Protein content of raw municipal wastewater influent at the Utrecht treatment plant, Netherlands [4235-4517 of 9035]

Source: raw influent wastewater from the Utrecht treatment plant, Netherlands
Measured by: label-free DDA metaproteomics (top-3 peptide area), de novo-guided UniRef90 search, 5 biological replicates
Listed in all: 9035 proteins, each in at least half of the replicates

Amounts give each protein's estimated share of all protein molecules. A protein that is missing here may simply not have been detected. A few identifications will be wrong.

Rank	Gene or accession	Protein	Matched species	Abundance (ppm)	Found in
4235	A0A939Y7W1	Pyrophosphate--fructose 6-phosphate 1-phosphotransferase		22	5/5
4236	IAC43_08400	Fucose isomerase	Candidatus Faecivivens stercoripullorum	22	5/5
4237	H6UKV1			22	5/5
4238	ARF3	ADP-ribosylation factor	Ovis aries	22	5/5
4239	ZIOFF_069307	ADP-ribosylation factor	Zingiber officinale	22	5/5
4240	ZIOFF_073554	ADP-ribosylation factor	Zingiber officinale	22	5/5
4241	ZIOFF_054391	ADP-ribosylation factor	Zingiber officinale	22	5/5
4242	A0A8C2PK07	ADP-ribosylation factor 2	Capra hircus	22	5/5
4243	ZIOFF_074656	ADP-ribosylation factor	Zingiber officinale	22	5/5
4244	ARF3	ADP-ribosylation factor 3	Homo sapiens	22	5/5
4245	ARF1	ADP-ribosylation factor 1	Homo sapiens	22	5/5
4246	Salat_1643800	ADP-ribosylation factor 2	Sesamum alatum	22	5/5
4247	ZIOFF_048711	ADP-ribosylation factor	Zingiber officinale	22	5/5
4248	ZIOFF_067587	ADP-ribosylation factor	Zingiber officinale	22	5/5
4249	Salat_2214600	ADP-ribosylation factor 2	Sesamum alatum	22	5/5
4250	Sango_1018900	ADP-ribosylation factor 1	Sesamum angolense	22	5/5
4251	ZIOFF_064236	ADP-ribosylation factor	Zingiber officinale	22	5/5
4252	ZIOFF_026708	ADP-ribosylation factor	Zingiber officinale	22	5/5
4253	UniRef90_UPI001263B904	ADP-ribosylation factor-like		22	5/5
4254	ARF1	ADP-ribosylation factor 1	Capra hircus	22	5/5
4255	W5PN74	ADP-ribosylation factor 2		22	5/5
4256	ZIOFF_071684	ADP-ribosylation factor	Zingiber officinale	22	5/5
4257	ZIOFF_060179	ADP-ribosylation factor	Zingiber officinale	22	5/5
4258	A0A8C2PMG0	ADP-ribosylation factor	Capra hircus	22	5/5
4259	UniRef90_UPI0012632BBD	ADP-ribosylation factor-like		22	5/5
4260	UniRef90_UPI001263B2F4	ADP-ribosylation factor-like		22	5/5
4261	GSBLH_T00004959001	ADP-ribosylation factor	Blastocystis hominis	22	5/5
4262	ZIOFF_027356	ADP-ribosylation factor	Zingiber officinale	22	5/5
4263	A0A2I8R1C6	Flagellin		22	5/5
4264	UniRef90_UPI0019049749	flagellin		22	5/5
4265	flaA	Flagellin	Aeromonas caviae	22	5/5
4266	flaB	Flagellin	Aeromonas caviae	22	5/5
4267	rplS	Large ribosomal subunit protein bL19	Acinetobacter bohemicus	22	5/5
4268	H9777_03640	Tetratricopeptide repeat protein	Candidatus Phocaeicola faecigallinarum	22	5/5
4269	R6XL95	ABC transporter solute-binding protein		22	5/5
4270	UniRef100_UPI002E7A4639	porin family protein		22	5/5
4271	CE91St7_19610	Outer membrane beta-barrel protein	Phocaeicola dorei	22	5/5
4272	BHV80_07585	Outer membrane protein beta-barrel domain protein	Phocaeicola vulgatus	22	5/5
4273	UniRef90_UPI001EEFC2B9	outer membrane beta-barrel protein		22	5/5
4274	DW783_06855	PorT family protein	Phocaeicola vulgatus	22	5/5
4275	GAS29_10790	PorT family protein	Phocaeicola vulgatus	22	5/5
4276	C802_04351	PorT family protein	Phocaeicola sartorii	22	5/5
4277	UniRef100_UPI0021661C6F	porin family protein		22	5/5
4278	UniRef100_UPI001EDDC72D	porin family protein		22	5/5
4279	UniRef100_UPI001D065E90	porin family protein		22	5/5
4280	UniRef100_UPI0029532ECE	porin family protein		22	5/5
4281	UniRef100_UPI001EEFC2B9	outer membrane beta-barrel protein		22	5/5
4282	UniRef100_UPI001F31BF9E	porin family protein		22	5/5
4283	UniRef100_UPI0020CAA36A	porin family protein		22	5/5
4284	UniRef90_UPI0020CAA36A	porin family protein		22	5/5
4285	UniRef100_UPI00216B2C5B	porin family protein		22	5/5
4286	UniRef100_UPI001D063D98	porin family protein		22	5/5
4287	UniRef90_UPI001F2B5447	outer membrane beta-barrel protein		22	5/5
4288	BvMPK_0357	Outer membrane protein beta-barrel domain-containing protein	Phocaeicola vulgatus	22	5/5
4289	UniRef100_UPI001E48E0D1	porin family protein		22	5/5
4290	UniRef100_UPI002165720C	PorT family protein		22	5/5
4291	UniRef100_UPI001F2B5447	outer membrane beta-barrel protein		22	5/5
4292	UniRef100_UPI001F25FE19	porin family protein		22	5/5
4293	UniRef90_UPI0022E61FB6	porin family protein		22	5/5
4294	UniRef100_UPI0022E61FB6	porin family protein		22	5/5
4295	acnB	Aconitate hydratase B	Pseudomonas marincola	22	5/5
4296	F7D20_11025	OmpA family protein	Segatella copri	22	5/5
4297	atpD	ATP synthase subunit beta	Arcobacter acticola	22	5/5
4298	AS859_07675	Conjugal transfer protein TraT	Aliarcobacter cryaerophilus	22	5/5
4299	RJG54_07365	Complement resistance protein TraT	Arcobacter sp. AZ-2023	22	5/5
4300	RMQ68_04025	Complement resistance protein TraT	Arcobacter sp. AZ-2023	22	5/5
4301	UniRef100_UPI0021B58992	complement resistance protein TraT		22	5/5
4302	UniRef100_UPI0021B5B6FA	complement resistance protein TraT		22	5/5
4303	UniRef100_UPI0021B1A167	complement resistance protein TraT		22	5/5
4304	sbpA_1	Multiple sugar-binding periplasmic protein sbpA	Blautia obeum	22	5/5
4305	UniRef90_UPI00046A3B15	tetratricopeptide repeat protein		22	5/5
4306	KK1_049910	Probable RuBisCO transcriptional regulator	Cajanus cajan	22	5/5
4307	BJI46_11050	LysR family transcriptional regulator	Acinetobacter qingfengensis	22	5/5
4308	F960_00787	HTH lysR-type domain-containing protein	Acinetobacter gerneri	22	5/5
4309	SAMN05421749_10149	LysR family transcriptional regulator hydrogen peroxide-inducible genes activator	Acinetobacter marinus	22	5/5
4310	BFG52_04580	LysR family transcriptional regulator	Acinetobacter larvae	22	5/5
4311	EC844_102193	LysR family hydrogen peroxide-inducible transcriptional activator	Acinetobacter calcoaceticus	22	5/5
4312	N9QHC2	HTH lysR-type domain-containing protein		22	5/5
4313	SAMN05444584_0820	LysR family transcriptional regulator hydrogen peroxide-inducible genes activator	Acinetobacter apis	22	5/5
4314	F945_00877	LysR family transcriptional regulator hydrogen peroxide-inducible genes activator	Acinetobacter rudis	22	5/5
4315	F897_01444	HTH lysR-type domain-containing protein	Acinetobacter variabilis	22	5/5
4316	N9RQV5	HTH lysR-type domain-containing protein		22	5/5
4317	A0A145X3R9	LysR family transcriptional regulator		22	5/5
4318	F941_00826	HTH lysR-type domain-containing protein	Acinetobacter bouvetii	22	5/5
4319	estR	HTH-type transcriptional regulator EstR	Acinetobacter baylyi	22	5/5
4320	oxyR	Hydrogen peroxide-inducible genes activator	Acinetobacter bouvetii	22	5/5
4321	UniRef90_UPI000DCFF6EF	LysR family transcriptional regulator OxyR		22	5/5
4322	A0AA97F345	LysR family transcriptional regulator OxyR		22	5/5
4323	P255_00790	HTH lysR-type domain-containing protein	Acinetobacter brisouii	22	5/5
4324	UniRef90_UPI0022B97418	LysR family transcriptional regulator OxyR		22	5/5
4325	UniRef90_UPI00124D2727	LysR family transcriptional regulator		22	5/5
4326	mutB	Methylmalonyl-CoA mutase large subunit	Veillonella criceti	22	5/5
4327	YWHAZ	14-3-3 protein zeta/delta	Ovis aries	22	5/5
4328	YWHAZ	14-3-3 protein zeta/delta	Homo sapiens	22	5/5
4329	UniRef90_UPI0029526C2B	14-3-3 protein zeta/delta-like		22	5/5
4330	JEQ12_019476	14-3-3 protein zeta/delta	Ovis aries	22	5/5
4331	LOC102186674	14-3-3 protein zeta/delta	Capra hircus	22	5/5
4332	YWHAZ	14-3-3 protein zeta	Gallus gallus	22	5/5
4333	UniRef90_UPI0023E8810C	14-3-3 protein zeta/delta-like		22	5/5
4334	A0A4X1TQE7	14-3-3 protein zeta/delta		22	5/5
4335	UniRef90_UPI0006AD09BC	14-3-3 protein zeta/delta GGSGGS linker Serine/threonine-protein kinase STK11		22	5/5
4336	UniRef90_UPI0009FB94C9	14-3-3 protein zeta/delta		22	5/5
4337	UniRef90_UPI0021825B21	14-3-3 protein zeta/delta Nucleophosmin		22	5/5
4338	KPLCE	Protein KPLCE	Homo sapiens	22	5/5
4339	A0A953KWU0	DNA-directed RNA polymerase subunit beta'		22	5/5
4340	FPR_02000	ABC-type sugar transport system periplasmic component	Faecalibacterium prausnitzii	22	5/5
4341	DBO85_11635	Peptidyl-prolyl cis-trans isomerase	Pseudomonas mangrovi	22	5/5
4342	fklB_1	Peptidyl-prolyl cis-trans isomerase	Pseudomonas fluorescens	22	5/5
4343	D3880_19125	Peptidyl-prolyl cis-trans isomerase	Pseudomonas cavernae	22	5/5
4344	A0A947MFI2	Peptidyl-prolyl cis-trans isomerase		22	5/5
4345	fklB	Peptidyl-prolyl cis-trans isomerase	Pseudomonas matsuisoli	22	5/5
4346	UniRef90_UPI001933D480	OmpA family protein		22	5/5
4347	BHF72_2151	SusD family protein	Cloacibacterium normanense	22	5/5
4348	P04464	Calmodulin	Triticum aestivum	22	5/5
4349	UniRef90_UPI002091B254	F0F1 ATP synthase subunit beta		22	5/5
4350	A0A3D0NUZ0	Glycosyl hydrolase family 13 catalytic domain-containing protein		22	5/5
4351	P93692	Serpin-Z2B	Triticum aestivum	22	5/5
4352	A0A069S6C1	3-keto-disaccharide hydrolase domain-containing protein		22	5/5
4353	guaB	Inosine-5'-monophosphate dehydrogenase	Aliarcobacter cryaerophilus	21	5/5
4354	UniRef90_UPI0012311DBC	alpha-glucan family phosphorylase		21	5/5
4355	gdhA	Glutamate dehydrogenase	Blautia wexlerae	21	5/5
4356	acoD	Acetaldehyde dehydrogenase 2	Acinetobacter stercoris	21	5/5
4357	UniRef90_UPI0028EC0F04	branched-chain amino acid ABC transporter substrate-binding protein		21	5/5
4358	LEG	Legumin-like	Cicer arietinum	21	5/5
4359	A0A1Q6PZ17	BMP family ABC transporter substrate-binding protein		21	5/5
4360	UniRef90_UPI0025C10795	hypothetical protein		21	5/5
4361	Q9ST57	Serpin-Z2A	Triticum aestivum	21	5/5
4362	Rfer_2792	Respiratory nitrate reductase alpha subunit apoprotein	Albidiferax ferrireducens	21	5/5
4363	rpsB	Small ribosomal subunit protein uS2	Isobaculum melis	21	5/5
4364	rpsB	Small ribosomal subunit protein uS2	Carnobacterium maltaromaticum	21	5/5
4365	A0A1U7EAJ1	Small ribosomal subunit protein uS2		21	5/5
4366	pepA	Probable cytosol aminopeptidase	Acinetobacter johnsonii	21	5/5
4367	rpsI	Small ribosomal subunit protein uS9	Aeromonas hydrophila	21	5/5
4368	xylA	Xylose isomerase	Allotamlana fucoidanivorans	21	5/5
4369	BBP83_14495	OmpA-like domain-containing protein	Acinetobacter celticus	21	5/5
4370	F941_02459	OmpA-like domain-containing protein	Acinetobacter bouvetii	21	5/5
4371	A0A178GJT2	OmpA-like domain-containing protein		21	5/5
4372	F4BNS3	Flagellin		21	5/5
4373	ompA	OmpA family protein	Parabacteroides distasonis	21	5/5
4374	rhaD	Rhamnulose-1-phosphate aldolase	Phocaeicola sartorii	21	5/5
4375	UniRef90_UPI002FC8395D	chaperonin GroEL		21	5/5
4376	CYJ96_09720	Porin	Faucicola osloensis	21	5/5
4377	rhaA	L-rhamnose isomerase	Bacteroides ovatus	21	5/5
4378	rpsS	Small ribosomal subunit protein uS19	Granulicatella balaenopterae	21	5/5
4379	A0A421BHM5	Small ribosomal subunit protein uS19		21	5/5
4380	rpsS	Small ribosomal subunit protein uS19	Carnobacterium divergens	21	5/5
4381	rpsS	Small ribosomal subunit protein uS19	Vescimonas fastidiosa	21	5/5
4382	rpsS	Small ribosomal subunit protein uS19	Jeotgalibaca dankookensis	21	5/5
4383	rpsS	Small ribosomal subunit protein uS19	Alloiococcus otitis	21	5/5
4384	rpsS	Small ribosomal subunit protein uS19	Atopostipes suicloacalis	21	5/5
4385	rpsS	Small ribosomal subunit protein uS19	Alkalicoccus daliensis	21	5/5
4386	COCNU_13G006140	Putative Glutelin type-A 3	Cocos nucifera	21	5/5
4387	rpsM	Small ribosomal subunit protein uS13	Myroides odoratimimus	21	5/5
4388	ytfQ	ABC transporter periplasmic-binding protein ytfQ	Blautia obeum	21	5/5
4389	rplB	Large ribosomal subunit protein uL2	Comamonas denitrificans	21	5/5
4390	A0A264YB53	Fructose-1 6-bisphosphate aldolase class II		21	5/5
4391	A0A368MK94	Enolase		21	5/5
4392	A0A916FKB9	Partial succinate dehydrogenase / fumarate reductase flavoprotein subunit		21	5/5
4393	UniRef90_UPI001374C0AC	keratin		21	5/5
4394	A0A417XJG1	Large ribosomal subunit protein uL4		21	5/5
4395	EQG68_03775	Glutamate dehydrogenase	Flavobacterium piscinae	21	5/5
4396	A0A1C5ZCM4	ATP synthase subunit alpha		21	5/5
4397	AMURIS_02099	L-fucose isomerase C-terminal domain-containing protein	Acetatifactor muris	21	5/5
4398	UniRef90_UPI001EEDDA7B	bifunctional 3 4-dihydroxy-2-butanone-4-phosphate synthase/GTP cyclohydrolase II		21	5/5
4399	ribBA	3 4-dihydroxy-2-butanone 4-phosphate synthase	Acinetobacter nematophilus	21	5/5
4400	ribB	3 4-dihydroxy-2-butanone 4-phosphate synthase	Acinetobacter rudis	21	5/5
4401	A0A3B7Q0U6	3 4-dihydroxy-2-butanone 4-phosphate synthase		21	5/5
4402	UniRef90_UPI001EEE7316	bifunctional 3 4-dihydroxy-2-butanone-4-phosphate synthase/GTP cyclohydrolase II		21	5/5
4403	UniRef90_UPI002576012F	bifunctional 3 4-dihydroxy-2-butanone-4-phosphate synthase/GTP cyclohydrolase II		21	5/5
4404	A0A373CNG4	Cell wall-binding protein		21	5/5
4405	rpoA	DNA-directed RNA polymerase subunit alpha	Bifidobacterium adolescentis	21	5/5
4406	B0174_11045	Sulfide:quinone reductase	Arcobacter caeni	21	5/5
4407	A0A9E0IGA9	C-type cytochrome		21	5/5
4408	A0A9D5YIV7	Pyruvate phosphate dikinase		21	5/5
4409	rplV	Large ribosomal subunit protein uL22	Aeromonas hydrophila	21	5/5
4410	qmcA	FtsH protease regulator HflK	Faecalibacterium prausnitzii	21	5/5
4411	EUS_07470	Gram-positive cocci surface proteins LPxTG domain-containing protein	[Eubacterium] siraeum	21	5/5
4412	A0A932T8E2	Elongation factor G		21	4/5
4413	A0A956SJ99	Enolase		21	5/5
4414	groEL	Chaperonin GroEL	Allostreptomyces psammosilenae	21	5/5
4415	A0A416JDV1	Flagellin		21	5/5
4416	gap	Glyceraldehyde-3-phosphate dehydrogenase	Prevotella intermedia	21	5/5
4417	rpoA	DNA-directed RNA polymerase subunit alpha	Albidiferax ferrireducens	21	5/5
4418	gdhA	Glutamate dehydrogenase	Aliarcobacter cibarius	21	5/5
4419	RJG54_02145	Major outer membrane protein	Arcobacter sp. AZ-2023	21	5/5
4420	petA	Ubiquinol cytochrome c oxidoreductase PetABC [2Fe-2S] subunit	Arcobacter acticola	21	5/5
4421	F7V4T2	Small ribosomal subunit protein uS3		21	5/5
4422	kduI	4-deoxy-L-threo-5-hexosulose-uronate ketol-isomerase	Segatella copri	21	5/5
4423	A0A1M4NET2	Chaperone protein DnaK		21	5/5
4424	A0A353E8J8	RagB/SusD family nutrient uptake outer membrane protein		21	5/5
4425	UniRef90_UPI002578C13D	YadA-like family protein		21	5/5
4426	dnaK	Chaperone protein DnaK	Faucicola atlantae	21	5/5
4427	A0A1H1SNT7	Phosphoenolpyruvate carboxykinase (ATP)		21	5/5
4428	UniRef90_UPI00286E8830	outer membrane protein OmpA		21	5/5
4429	JCM15093_66	Outer membrane protein H	Bacteroides graminisolvens	20	5/5
4430	rpsE	Small ribosomal subunit protein uS5	Parabacteroides distasonis	20	5/5
4431	B0174_03085	RNA-binding protein	Arcobacter caeni	20	5/5
4432	C6P64_01000	Porin domain-containing protein	Malikia granosa	20	5/5
4433	rplT	Large ribosomal subunit protein bL20	Bacteroides fragilis	20	5/5
4434	rpoC	DNA-directed RNA polymerase subunit beta'	Flavobacterium psychrophilum	20	5/5
4435	UniRef90_UPI000D01F453	major outer membrane protein		20	5/5
4436	UniRef100_UPI000D01F453	major outer membrane protein		20	5/5
4437	Cphy_3816	Rubrerythrin	Lachnoclostridium phytofermentans	20	5/5
4438	CP373A1_13900	3-hydroxybutyryl-CoA dehydrogenase	Clostridium paraputrificum	20	5/5
4439	rpsK	Small ribosomal subunit protein uS11	[Clostridium] aminophilum	20	5/5
4440	R5EAC8	Small ribosomal subunit protein uS11		20	5/5
4441	A0A927TVU1	Small ribosomal subunit protein uS11		20	5/5
4442	A0A1Y3WAP8	Small ribosomal subunit protein uS11		20	5/5
4443	PG2	Polygalacturonase-2	Solanum lycopersicum	20	5/5
4444	UniRef90_UPI002FCCA32F	DcaP family trimeric outer membrane transporter		20	5/5
4445	HMPREF9332_01689	Small ribosomal subunit protein bS1	Alloprevotella rava	20	5/5
4446	A0A963UPI1	Glutamine synthetase		20	5/5
4447	UniRef90_UPI0021654249	hypothetical protein		20	5/5
4448	C801_00117	Cell surface protein	Bacteroides uniformis	20	5/5
4449	UniRef90_UPI0010326A55	acyl-CoA dehydrogenase		20	5/5
4450	A0A1Q8DVP0	Large ribosomal subunit protein bL12		20	5/5
4451	UniRef90_UPI000750F434	S-layer homology domain-containing protein		20	5/5
4452	LRG1	Leucine-rich alpha-2-glycoprotein	Homo sapiens	20	5/5
4453	acsn021_04880	L-fucose isomerase	Anaerocolumna cellulosilytica	20	5/5
4454	gap	Glyceraldehyde-3-phosphate dehydrogenase	Oceanimonas baumannii	20	5/5
4455	A0A353E5H1	OmpH family outer membrane protein		20	5/5
4456	A0A3D1HWY8	Pyruvate phosphate dikinase		20	5/5
4457	UniRef90_UPI001AE8570F	50S ribosomal protein L7/L12		20	5/5
4458	rplD	Large ribosomal subunit protein uL4	Verminephrobacter eiseniae	20	5/5
4459	A0A9Q1W071	Camelysin		20	5/5
4460	A0A4Q1AAE5	adenosylhomocysteine nucleosidase		20	5/5
4461	pfs	Multifunctional 5'-methylthioadenosine / S-adenosylhomocysteine nucleosidase / 6-amino-6-deoxyfutalosine hydrolase	Aliarcobacter cryaerophilus	20	5/5
4462	fumA	Fumarate hydratase class I	Arcobacter suis	20	5/5
4463	A0A453TAY4	chitinase	Aegilops tauschii	20	5/5
4464	rsca	Basic endochitinase A	Secale cereale	20	5/5
4465	BRADI_1g29887v3	chitinase	Brachypodium distachyon	20	5/5
4466	rscc	Basic endochitinase C	Secale cereale	20	5/5
4467	G113_12758	Fructose-bisphosphate aldolase	Aeromonas molluscorum	20	5/5
4468	rpsK	Small ribosomal subunit protein uS11	Aliarcobacter butzleri	20	5/5
4469	UniRef90_UPI0023E7F2EC	intestinal-type alkaline phosphatase isoform X1		20	5/5
4470	UniRef90_UPI0023E8B279	intestinal-type alkaline phosphatase isoform X2		20	5/5
4471	SERPINB4	Serpin B4	Homo sapiens	20	5/5
4472	rplI	Large ribosomal subunit protein bL9	Neisseria elongata	20	5/5
4473	UniRef90_UPI00273C778C	DUF4377 domain-containing protein		20	5/5
4474	odhB	Dihydrolipoyllysine-residue succinyltransferase component of 2-oxoglutarate dehydrogenase complex	Zoogloea oleivorans	20	5/5
4475	odhB	Dihydrolipoyllysine-residue succinyltransferase component of 2-oxoglutarate dehydrogenase complex	Azoarcus sp.	20	5/5
4476	A0A9D7F4W7	Sec-dependent nitrous-oxide reductase		20	5/5
4477	ugpC	Sn-glycerol-3-phosphate ABC transporter ATP-binding protein UgpC	Ruminococcus difficilis	20	5/5
4478	atpD	ATP synthase subunit beta	Zoogloea ramigera	20	5/5
4479	gcvH	Glycine cleavage system H protein	Melaminivora suipulveris	20	5/5
4480	purH_1	Phosphoribosylaminoimidazolecarboxamide formyltransferase/IMP cyclohydrolase	Segatella baroniae	20	5/5
4481	SAMN05216214_10328	Acyl-CoA dehydrogenase	Atopomonas hussainii	20	5/5
4482	UniRef90_UPI0010AAD034	phosphoglycerate kinase		20	5/5
4483	A0A519KA87	Phosphoglycerate kinase		20	5/5
4484	fusA	Elongation factor G	Stutzerimonas degradans	20	5/5
4485	UniRef90_UPI00233010F2	flagellin		20	5/5
4486	iscU	[Fe-S] cluster assembly scaffold protein	Arcobacter suis	20	5/5
4487	groEL	Chaperonin GroEL	Mycoavidus cysteinexigens	20	5/5
4488	UniRef90_UPI0023F2D0B6	TonB-dependent receptor		20	5/5
4489	SAMN02745977_00506	Superoxide dismutase	Brachymonas denitrificans	20	5/5
4490	UniRef90_UPI00191AF8BA	porin		20	5/5
4491	groL	Chaperonin GroEL	Crenobacter cavernae	20	5/5
4492	gapA	Glyceraldehyde-3-phosphate dehydrogenase	Citrobacter koseri	20	5/5
4493	rpsD	Small ribosomal subunit protein uS4	Aliarcobacter cryaerophilus	20	5/5
4494	ompA_1	Outer membrane protein A	Ephemeroptericola cinctiostellae	20	5/5
4495	groL	Chaperonin GroEL	Paracidovorax wautersii	20	5/5
4496	PREVCOP_03926	ATPase/histidine kinase/DNA gyrase B/HSP90 domain protein	Segatella copri	20	5/5
4497	IAA55_07530	Oxaloacetate decarboxylase subunit alpha	Candidatus Pullilachnospira gallistercoris	20	5/5
4498	R7CXB6	L-fucose isomerase		20	5/5
4499	ERS852462_04041	Cell surface protein	Bacteroides uniformis	20	5/5
4500	UniRef100_UPI001B8BF480	hypothetical protein		20	5/5
4501	DW831_20190	Cell surface protein	Bacteroides uniformis	20	5/5
4502	UniRef100_UPI00189805DD	hypothetical protein		20	5/5
4503	UniRef100_UPI001922564C	cell surface protein		20	5/5
4504	UniRef100_UPI00233E74F8	cell surface protein		20	5/5
4505	RVH16_01350	Cell surface protein	Bacteroides uniformis	20	5/5
4506	DXC80_18450	Cell surface protein	Bacteroides uniformis	20	5/5
4507	UniRef100_UPI00233EFA4A	cell surface protein		20	5/5
4508	DW873_02625	Cell surface protein	Bacteroides uniformis	20	5/5
4509	ACBT_0606	Collagenase-like peptidase U32 family	Aliarcobacter cibarius	20	5/5
4510	AS859_02930	Aspartate/glutamate/uridylate kinase domain-containing protein	Aliarcobacter cryaerophilus	20	5/5
4511	G2HYT7	Peptidase		20	5/5
4512	UniRef90_UPI001F29A99D	superoxide dismutase		20	5/5
4513	A0A7U9MSY7	D-galactose/methyl-galactoside binding periplasmic protein MglB		20	5/5
4514	UniRef90_UPI001C5C1569	methylmalonyl-CoA mutase small subunit		20	5/5
4515	KHW66_07705	Uncharacterized protein	Faecalibacterium prausnitzii	20	5/5
4516	SERPINB14	Ovalbumin	Coturnix japonica	20	5/5
4517	rplE	Large ribosomal subunit protein uL5	Chitinasiproducens palmae	20	5/5